Danio rerio tpd52l2b – Tpd52 like 2b isoform X10

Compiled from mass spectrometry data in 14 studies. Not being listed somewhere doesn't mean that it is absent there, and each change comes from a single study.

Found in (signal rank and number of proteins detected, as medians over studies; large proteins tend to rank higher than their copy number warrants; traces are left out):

* atrium; #420 of 5300 (1 study)
* ventricle; #500 of 5000 (1 study)
* larval trunk; #660 of 5700 (1 study)
* PAC2 cells; #720 of 6400 (1 study)
* endothelial cells; #410 of 2000 (1 study)
* heart; #320 of 1200 (1 study)
* heart ventricle; #280 of 440 (1 study)
* eye; #760 of 2700 (1 study)
* liver; #1200 of 5200 (1 study)
* heart atrium; #500 of 830 (1 study)
* sperm; #1300 of 4700 (1 study)
* larva; #730 of 1300 (1 study)
* embryo; #1300 of 3800 (3 studies, 380 to 1300)

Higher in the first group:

* day 14 (stationary phase) vs day 8 (exponential phase) [zebrafish PAC2 embryonic cell line cultured cells]: 1.8-fold (n=4)
* day 28 (late stationary phase) vs day 4 (early exponential phase) [zebrafish PAC2 embryonic cell line cultured cells]: 3.2-fold (n=3)
* day 18 (early stationary phase) vs day 7 (mid-exponential phase) [zebrafish PAC2 embryonic cell line cultured cells]: 1.9-fold (n=3)